**pbpE (Penicillin-binding protein 4*) in Bacillus subtilis**

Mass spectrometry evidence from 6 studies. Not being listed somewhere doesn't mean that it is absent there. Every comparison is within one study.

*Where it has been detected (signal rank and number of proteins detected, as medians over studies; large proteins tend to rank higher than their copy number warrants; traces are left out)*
• spores and germinating cells; no. 660 of 1500 (1 study)
• cultured cells; no. 930 of 1700 (3 studies, 740 to 970)
• pellicle biofilm; no. 1300 of 2500 (1 study)

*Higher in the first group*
• Bacillus subtilis PY79 wild-type cells | 3% ethanol (60 min) vs untreated | 22x (n=3)
• Bacillus subtilis PY79 cells with clean deletion of rsbRA-rsbS and all other stressosome components | 3% ethanol (60 min) vs untreated, in stressosome deletion strain | 24x (n=3)
• pellicle biofilm of Bacillus subtilis NCIB 3610 | 20 h vs 8 h of biofilm growth | 4.3x (n=3)
• pellicle biofilm of Bacillus subtilis NCIB 3610 | 32 h vs 8 h of biofilm growth | 5.6x (n=3)